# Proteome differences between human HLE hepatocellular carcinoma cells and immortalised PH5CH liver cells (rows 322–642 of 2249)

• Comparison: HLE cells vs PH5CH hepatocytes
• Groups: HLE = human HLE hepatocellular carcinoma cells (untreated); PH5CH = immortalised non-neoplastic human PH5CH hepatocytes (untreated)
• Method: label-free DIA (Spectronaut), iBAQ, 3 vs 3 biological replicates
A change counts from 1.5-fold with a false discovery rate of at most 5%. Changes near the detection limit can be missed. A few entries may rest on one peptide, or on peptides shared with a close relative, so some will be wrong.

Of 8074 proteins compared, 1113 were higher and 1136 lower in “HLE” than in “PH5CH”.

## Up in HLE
gene	name	fold	same_direction_in
IFI44	Interferon-induced protein 44	6.6×	3/3
ALDH1A2	Retinal dehydrogenase 2	6.5×	3/3
IMPACT	Protein IMPACT	6.5×	3/3
MYEF2	Myelin expression factor 2	6.4×	3/3
WDR54	WD repeat-containing protein 54	6.4×	3/3
NECTIN3	Nectin-3	6.4×	3/3
ARID3A	AT-rich interactive domain-containing protein 3A	6.4×	3/3
SASH1	SAM and SH3 domain-containing protein 1	6.3×	3/3
PHYH	Phytanoyl-CoA dioxygenase, peroxisomal	6.2×	3/3
UPP1	Uridine phosphorylase 1	6.2×	3/3
PPL	Periplakin	6.2×	3/3
ARHGAP24	Rho GTPase-activating protein 24	6.1×	3/3
AMMECR1	Nuclear protein AMMECR1	6×	3/3
TEP1	Telomerase protein component 1	6×	3/3
NUS1	Dehydrodolichyl diphosphate synthase complex subunit NUS1	6×	3/3
CENATAC	Centrosomal AT-AC splicing factor	6×	3/3
ARL4C	ADP-ribosylation factor-like protein 4C	5.9×	3/3
DHRS4	Dehydrogenase/reductase SDR family member 4	5.9×	3/3
PHC1	Polyhomeotic-like protein 1	5.8×	3/3
PHKA1	Phosphorylase b kinase regulatory subunit alpha, skeletal muscle isoform	5.8×	2/2
WNT5A	Protein Wnt-5a	5.8×	3/3
UBASH3A	Ubiquitin-associated and SH3 domain-containing protein A	5.8×	3/3
GNG5	Guanine nucleotide-binding protein G(I)/G(S)/G(O) subunit gamma-5	5.8×	3/3
MTCL3	Microtubule cross-linking factor 3	5.7×	3/3
PRSS23	Serine protease 23	5.7×	3/3
SEC14L1	SEC14-like protein 1	5.6×	3/3
ATP7B	Copper-transporting ATPase 2	5.6×	3/3
SLC46A1	Proton-coupled folate transporter	5.6×	3/3
BBS7	BBSome complex member BBS7	5.5×	3/3
ADA	Adenosine deaminase	5.5×	3/3
NEK3	Serine/threonine-protein kinase Nek3	5.4×	3/3
EFNB2	Ephrin-B2	5.4×	2/2
FGFR3	Fibroblast growth factor receptor 3	5.4×	3/3
GNB4	Guanine nucleotide-binding protein subunit beta-4	5.4×	3/3
ANKRD54	Ankyrin repeat domain-containing protein 54	5.3×	3/3
PLCB4	1-phosphatidylinositol 4,5-bisphosphate phosphodiesterase beta-4	5.3×	3/3
ABHD6	Monoacylglycerol lipase ABHD6	5.2×	3/3
PRKAG2	5'-AMP-activated protein kinase subunit gamma-2	5.2×	3/3
CD151	CD151 antigen	5.1×	3/3
UBASH3B	Ubiquitin-associated and SH3 domain-containing protein B	5.1×	3/3
QPRT	Nicotinate-nucleotide pyrophosphorylase [carboxylating]	5.1×	3/3
RETREG2	Reticulophagy regulator 2	5.1×	3/3
JAK1	Tyrosine-protein kinase JAK1	5×	3/3
TAF3	Transcription initiation factor TFIID subunit 3	5×	3/3
CPA4	Carboxypeptidase A4	5×	3/3
CD44	CD44 antigen	4.9×	3/3
ERAP1	Endoplasmic reticulum aminopeptidase 1	4.9×	3/3
COQ5	2-methoxy-6-polyprenyl-1,4-benzoquinol methylase, mitochondrial	4.9×	3/3
CHURC1	Protein Churchill	4.9×	3/3
SERPINE1	Plasminogen activator inhibitor 1	4.9×	3/3
KBTBD4	Kelch repeat and BTB domain-containing protein 4	4.9×	3/3
TFPI	Tissue factor pathway inhibitor	4.8×	3/3
RRAGA	Ras-related GTP-binding protein A	4.8×	3/3
PUSL1	tRNA pseudouridine synthase-like 1	4.8×	3/3
ZNF219	Zinc finger protein 219	4.8×	3/3
FITM2	Acyl-coenzyme A diphosphatase FITM2	4.8×	3/3
MOB3A	MOB kinase activator 3A	4.7×	3/3
IGFBP3	Insulin-like growth factor-binding protein 3	4.7×	3/3
SNCA	Alpha-synuclein	4.6×	3/3
MAGEA6	Melanoma-associated antigen 6	4.6×	3/3
TRPC4AP	Short transient receptor potential channel 4-associated protein	4.6×	3/3
HLA-H	Putative HLA class I histocompatibility antigen, alpha chain H	4.6×	3/3
SLIT3	Slit homolog 3 protein	4.6×	3/3
SLC4A7	Sodium bicarbonate cotransporter 3	4.6×	3/3
MACF1	Microtubule-actin cross-linking factor 1, isoforms 1/2/3/4/5	4.6×	3/3
PTPRM	Receptor-type tyrosine-protein phosphatase mu	4.5×	3/3
RILP	Rab-interacting lysosomal protein	4.5×	3/3
FILIP1	Filamin-A-interacting protein 1	4.5×	3/3
SH3KBP1	SH3 domain-containing kinase-binding protein 1	4.4×	3/3
SYNC	Syncoilin	4.4×	2/2
WDR45B	WD repeat domain phosphoinositide-interacting protein 3	4.4×	3/3
PNMA1	Paraneoplastic antigen Ma1	4.4×	3/3
ZNF710	Zinc finger protein 710	4.3×	3/3
DPH6	Diphthine--ammonia ligase	4.3×	3/3
ALKBH8	tRNA (carboxymethyluridine(34)-5-O)-methyltransferase ALKBH8	4.3×	3/3
PDGFC	Platelet-derived growth factor C	4.3×	3/3
EOGT	EGF domain-specific O-linked N-acetylglucosamine transferase	4.3×	3/3
EXOG	Nuclease EXOG, mitochondrial	4.2×	3/3
FGF2	Fibroblast growth factor 2	4.2×	3/3
ENDOD1	Endonuclease domain-containing 1 protein	4.2×	3/3
SCRN2	Secernin-2	4.2×	3/3
MBTPS2	Membrane-bound transcription factor site-2 protease	4.2×	3/3
MVP	Major vault protein	4.2×	3/3
GPCPD1	Glycerophosphocholine phosphodiesterase GPCPD1	4.2×	3/3
CYTH2	Cytohesin-2	4.2×	3/3
SNX9	Sorting nexin-9	4.2×	3/3
AHNAK	Neuroblast differentiation-associated protein AHNAK	4.1×	3/3
GORASP1	Golgi reassembly-stacking protein 1	4.1×	3/3
SSX2IP	Afadin- and alpha-actinin-binding protein	4.1×	3/3
MRNIP	MRN complex-interacting protein	4.1×	3/3
OGFOD3	2-oxoglutarate and iron-dependent oxygenase domain-containing protein 3	4.1×	3/3
BSCL2	Seipin	4.1×	3/3
FAM76A	Protein FAM76A	4×	3/3
SYNM	Synemin	4×	3/3
OCLN	Occludin	4×	3/3
GJC1	Gap junction gamma-1 protein	4×	3/3
TSPYL4	Testis-specific Y-encoded-like protein 4	4×	3/3
SPDL1	Protein Spindly	4×	3/3
TRDMT1	tRNA (cytosine(38)-C(5))-methyltransferase	4×	3/3
ITGB5	Integrin beta-5	3.9×	3/3
GLMN	Glomulin	3.9×	3/3
NPHP3	Nephrocystin-3	3.9×	3/3
RBPMS	RNA-binding protein with multiple splicing	3.9×	3/3
CEP131	Centrosomal protein of 131 kDa	3.9×	3/3
LRP10	Low-density lipoprotein receptor-related protein 10	3.9×	3/3
PRPH	Peripherin	3.8×	3/3
RNF214	RING finger protein 214	3.8×	3/3
TMEM40	Transmembrane protein 40	3.8×	3/3
IFT88	Intraflagellar transport protein 88 homolog	3.8×	3/3
SIK3	Serine/threonine-protein kinase SIK3	3.8×	3/3
C19orf12	Protein C19orf12	3.8×	3/3
SH3BGRL2	SH3 domain-binding glutamic acid-rich-like protein 2	3.8×	2/2

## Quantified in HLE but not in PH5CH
gene	protein_name	replicates_detected
LAMA3	Laminin subunit alpha-3	3/3
MAST2	Microtubule-associated serine/threonine-protein kinase 2	3/3
FGGY	FGGY carbohydrate kinase domain-containing protein	3/3
CCDC82	Coiled-coil domain-containing protein 82	3/3
SH2B3	SH2B adapter protein 3	3/3
RANBP17	Ran-binding protein 17	3/3
SLC4A10	Sodium-driven chloride bicarbonate exchanger	3/3
TRPS1	Zinc finger transcription factor Trps1	3/3
SEMA4F	Semaphorin-4F	3/3
CEP112	Centrosomal protein of 112 kDa	3/3
RASGEF1A	Ras-GEF domain-containing family member 1A	3/3
CRACD	Capping protein-inhibiting regulator of actin dynamics	3/3
POLI	DNA polymerase iota	3/3
TGFBR3	Transforming growth factor beta receptor type 3	3/3
DHX58	ATP-dependent RNA helicase DHX58	3/3
SRGAP2C	SLIT-ROBO Rho GTPase-activating protein 2C	3/3
KIAA1958	Uncharacterized protein KIAA1958	3/3
SREBF1	Sterol regulatory element-binding protein 1	3/3
FAM89B	Leucine repeat adapter protein 25	3/3

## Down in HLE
gene	name	fold	same_direction_in
NOMO1	BOS complex subunit NOMO1	10×	2/2
FOSL2	Fos-related antigen 2	10×	3/3
GDA	Guanine deaminase	10×	2/2
NOVA2	RNA-binding protein Nova-2	10×	2/2
ZFHX4	Zinc finger homeobox protein 4	10×	3/3
SCARB1	Scavenger receptor class B member 1	9.9×	3/3
DPF3	Zinc finger protein DPF3	9.7×	3/3
FGD4	FYVE, RhoGEF and PH domain-containing protein 4	9.7×	3/3
CYP2S1	Cytochrome P450 2S1	9.7×	2/2
PALM	Paralemmin-1	9.6×	2/2
KDELR3	ER lumen protein-retaining receptor 3	9.6×	2/2
VWA8	von Willebrand factor A domain-containing protein 8	9.5×	3/3
ADCY10	Adenylate cyclase type 10	9.3×	3/3
DYSF	Dysferlin	9.2×	3/3
ADGRE5	Adhesion G protein-coupled receptor E5	9.1×	2/2
HSPB1	Heat shock protein beta-1	9×	3/3
KLF16	Krueppel-like factor 16	9×	3/3
MAD2L1BP	MAD2L1-binding protein	8.9×	3/3
RAB11FIP1	Rab11 family-interacting protein 1	8.8×	3/3
LAMB3	Laminin subunit beta-3	8.8×	2/2
BOLA1	BolA-like protein 1	8.6×	3/3
MCRIP2	MAPK regulated corepressor interacting protein 2	8.5×	2/2
CCDC85C	Coiled-coil domain-containing protein 85C	8.5×	3/3
CEP170B	Centrosomal protein of 170 kDa protein B	8.5×	3/3
CDH1	Cadherin-1	8.3×	3/3
PBX1	Pre-B-cell leukemia transcription factor 1	8.3×	2/2
CRAT	Carnitine O-acetyltransferase	8.2×	3/3
ZFP64	Zinc finger protein 64	8.2×	3/3
TSSK4	Testis-specific serine/threonine-protein kinase 4	8.1×	2/2
PHLPP1	PH domain leucine-rich repeat-containing protein phosphatase 1	8.1×	3/3
RRAD	GTP-binding protein RAD	8.1×	2/2
NPEPL1	Probable aminopeptidase NPEPL1	7.9×	2/2
ZFHX3	Zinc finger homeobox protein 3	7.9×	3/3
FAM83G	Protein FAM83G	7.8×	3/3
IRS2	Insulin receptor substrate 2	7.7×	3/3
SLC25A29	Mitochondrial basic amino acids transporter	7.7×	2/2
PMS2CL	Protein PMS2CL	7.7×	2/2
JAG1	Protein jagged-1	7.6×	2/2
KCTD14	BTB/POZ domain-containing protein KCTD14	7.6×	2/2
PPM1H	Protein phosphatase 1H	7.5×	3/3
TBC1D8	TBC1 domain family member 8	7.4×	2/2
MX1	Interferon-induced GTP-binding protein Mx1	7.4×	2/2
TGFBR1	TGF-beta receptor type-1	7.4×	3/3
TGFB2	Transforming growth factor beta-2 proprotein	7.1×	3/3
PCCA	Propionyl-CoA carboxylase alpha chain, mitochondrial	7.1×	3/3
ZDHHC17	Palmitoyltransferase ZDHHC17	7.1×	3/3
OPLAH	5-oxoprolinase	7×	2/2
TSPAN31	Tetraspanin-31	7×	3/3
ICE2	Little elongation complex subunit 2	6.9×	3/3
ARHGEF16	Rho guanine nucleotide exchange factor 16	6.9×	3/3
DHRS11	Dehydrogenase/reductase SDR family member 11	6.9×	3/3
AKR1C1	Aldo-keto reductase family 1 member C1	6.9×	3/3
CCDC9B	Coiled-coil domain-containing protein 9B	6.8×	3/3
TES	Testin	6.8×	3/3
AACS	Acetoacetyl-CoA synthetase	6.7×	3/3
DIAPH3	Protein diaphanous homolog 3	6.5×	3/3
SERPING1	Plasma protease C1 inhibitor	6.5×	3/3
LRRC58	Leucine-rich repeat-containing protein 58	6.4×	3/3
CNN1	Calponin-1	6.4×	3/3
NNMT	Nicotinamide N-methyltransferase	6.3×	3/3
MED11	Mediator of RNA polymerase II transcription subunit 11	6.3×	3/3
H1-0	Histone H1.0	6.3×	3/3
PPT2	Lysosomal thioesterase PPT2	6.2×	3/3
GTPBP3	5-taurinomethyluridine-[tRNA] synthase subunit GTPB3, mitochondrial	6.2×	3/3
ICOSLG	ICOS ligand	6.2×	2/2
TFAP4	Transcription factor AP-4	6.1×	3/3
HELZ2	3'-5' exoribonuclease HELZ2	6.1×	3/3
ROR1	Inactive tyrosine-protein kinase transmembrane receptor ROR1	6×	2/2
MAPKAP1	Target of rapamycin complex 2 subunit MAPKAP1	6×	3/3
H1-10	Histone H1.10	6×	3/3
SIPA1L1	Signal-induced proliferation-associated 1-like protein 1	5.8×	3/3
SLC3A2	Amino acid transporter heavy chain SLC3A2	5.8×	3/3
CORO2A	Coronin-2A	5.8×	3/3
GRB10	Growth factor receptor-bound protein 10	5.7×	3/3
ASS1	Argininosuccinate synthase	5.7×	2/2
PLTP	Phospholipid transfer protein	5.7×	3/3
DEF6	Differentially expressed in FDCP 6 homolog	5.6×	3/3
GALNT4	Polypeptide N-acetylgalactosaminyltransferase 4	5.6×	3/3
PLEKHG3	Pleckstrin homology domain-containing family G member 3	5.6×	3/3
SLC67A1	Solute carrier family 67 member A1	5.5×	3/3
BRD9	Bromodomain-containing protein 9	5.5×	3/3
IMPDH1	Inosine-5'-monophosphate dehydrogenase 1	5.5×	3/3
C1orf198	Uncharacterized protein C1orf198	5.4×	3/3
TGM2	Protein-glutamine gamma-glutamyltransferase 2	5.3×	3/3
SERPINB1	Leukocyte elastase inhibitor	5.3×	3/3
RAB27A	Ras-related protein Rab-27A	5.3×	3/3
AFM	Afamin	5.2×	3/3
TPST1	Protein-tyrosine sulfotransferase 1	5.2×	2/2
PROSER2	Proline and serine-rich protein 2	5.1×	3/3
SLC7A5	Large neutral amino acids transporter small subunit 1	5.1×	3/3
LPCAT2	Lysophosphatidylcholine acyltransferase 2	5.1×	2/2
H1-3	Histone H1.3	5.1×	3/3
TRAM1	Translocating chain-associated membrane protein 1	5×	3/3
ANPEP	Aminopeptidase N	5×	3/3
GMIP	GEM-interacting protein	5×	3/3
FZD6	Frizzled-6	4.9×	3/3
NNT	NAD(P) transhydrogenase, mitochondrial	4.9×	3/3
SERPINF1	Pigment epithelium-derived factor	4.9×	3/3
SPRY4	Protein sprouty homolog 4	4.9×	3/3
RHBDD2	Rhomboid domain-containing protein 2	4.8×	3/3
FNBP1	Formin-binding protein 1	4.8×	3/3
SLC39A9	Zinc transporter ZIP9	4.7×	2/2
TFAP2A	Transcription factor AP-2-alpha	4.7×	3/3
CCDC80	Coiled-coil domain-containing protein 80	4.7×	3/3
PROS1	Vitamin K-dependent protein S	4.6×	3/3
CKAP2	Cytoskeleton-associated protein 2	4.6×	3/3
LRP1	Prolow-density lipoprotein receptor-related protein 1	4.6×	3/3
PRKCD	Protein kinase C delta type	4.6×	3/3
LUM	Lumican	4.5×	3/3
EFNB1	Ephrin-B1	4.5×	3/3
VAMP4	Vesicle-associated membrane protein 4	4.5×	3/3
CRIP2	Cysteine-rich protein 2	4.5×	3/3

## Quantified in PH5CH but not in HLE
symbol	protein	replicates_detected
LYPD1	Ly6/PLAUR domain-containing protein 1	3/3
TPST2	Protein-tyrosine sulfotransferase 2	3/3
RCN3	Reticulocalbin-3	3/3
CARD11	Caspase recruitment domain-containing protein 11	3/3
COLEC12	Collectin-12	3/3
DGKE	Diacylglycerol kinase epsilon	3/3
TERF1	Telomeric repeat-binding factor 1	3/3
STARD9	StAR-related lipid transfer protein 9	3/3
DPH7	Diphthine methyltransferase	3/3
SYNE3	Nesprin-3	3/3
SHROOM3	Protein Shroom3	3/3
CD200	OX-2 membrane glycoprotein	3/3
FAM171A1	Protein FAM171A1	3/3
LAMC2	Laminin subunit gamma-2	3/3
BNC1	Zinc finger protein basonuclin-1	3/3
DNAI4	Dynein axonemal intermediate chain 4	3/3
ELF3	ETS-related transcription factor Elf-3	3/3
FLI1	Friend leukemia integration 1 transcription factor	3/3
CDK18	Cyclin-dependent kinase 18	3/3
COL2A1	Collagen alpha-1(II) chain	3/3
BCORL1	BCL-6 corepressor-like protein 1	3/3
SP6	Transcription factor Sp6	3/3
ARHGAP27	Rho GTPase-activating protein 27	3/3
CARD16	Caspase recruitment domain-containing protein 16	3/3
MDK	Midkine	3/3
TTC9	Tetratricopeptide repeat protein 9A	3/3
BHMT2	S-methylmethionine--homocysteine S-methyltransferase BHMT2	3/3
CLEC11A	C-type lectin domain family 11 member A	3/3
CAND2	Cullin-associated NEDD8-dissociated protein 2	3/3
ASAP3	Arf-GAP with SH3 domain, ANK repeat and PH domain-containing protein 3	3/3
THBD	Thrombomodulin	3/3
WNK2	Serine/threonine-protein kinase WNK2	3/3
TP53I11	Tumor protein p53-inducible protein 11	3/3
WDR24	GATOR2 complex protein WDR24	3/3
PPM1L	Protein phosphatase 1L	3/3
MANBA	Beta-mannosidase	3/3
COL10A1	Collagen alpha-1(X) chain	3/3
NUAK1	NUAK family SNF1-like kinase 1	3/3
ADSS1	Adenylosuccinate synthetase isozyme 1	3/3
RASSF4	Ras association domain-containing protein 4	3/3
ECM1	Extracellular matrix protein 1	3/3
EPSTI1	Epithelial-stromal interaction protein 1	3/3
MNT	Max-binding protein MNT	3/3
SCN7A	Sodium channel protein type 7 subunit alpha	3/3
CREB3L1	Cyclic AMP-responsive element-binding protein 3-like protein 1	3/3
ABCB11	Bile salt export pump	3/3
TBX18	T-box transcription factor TBX18	3/3
POLR3GL	DNA-directed RNA polymerase III subunit RPC7-like	3/3
METTL18	Histidine protein methyltransferase 1 homolog	3/3
LTBP2	Latent-transforming growth factor beta-binding protein 2	3/3
HOMEZ	Homeobox and leucine zipper protein Homez	3/3
ALX4	Homeobox protein aristaless-like 4	3/3
CDH13	Cadherin-13	3/3
ZNF503	Zinc finger protein 503	3/3
FHDC1	FH2 domain-containing protein 1	3/3
KAZN	Kazrin	3/3
PEAR1	Platelet endothelial aggregation receptor 1	3/3
ZC3H6	Zinc finger CCCH domain-containing protein 6	3/3
KIAA1549	UPF0606 protein KIAA1549	3/3
PDLIM3	PDZ and LIM domain protein 3	3/3
ABLIM3	Actin-binding LIM protein 3	3/3
EYA4	Protein phosphatase EYA4	3/3
NYAP2	Neuronal tyrosine-phosphorylated phosphoinositide-3-kinase adapter 2	3/3
ZMAT3	Zinc finger matrin-type protein 3	3/3
LILRA4	Leukocyte immunoglobulin-like receptor subfamily A member 4	3/3
CEP152	Centrosomal protein of 152 kDa	3/3
SPEG	Striated muscle preferentially expressed protein kinase	3/3
TTC7B	Tetratricopeptide repeat protein 7B	3/3
CASZ1	Zinc finger protein castor homolog 1	3/3
LRP12	Low-density lipoprotein receptor-related protein 12	3/3
ZNF121	Zinc finger protein 121	3/3
ING3	Inhibitor of growth protein 3	3/3
NOTCH1	Neurogenic locus notch homolog protein 1	3/3
CDH3	Cadherin-3	3/3
DNAH1	Dynein axonemal heavy chain 1	3/3
RBL2	Retinoblastoma-like protein 2	3/3
MYNN	Myoneurin	3/3
SPTB	Spectrin beta chain, erythrocytic	3/3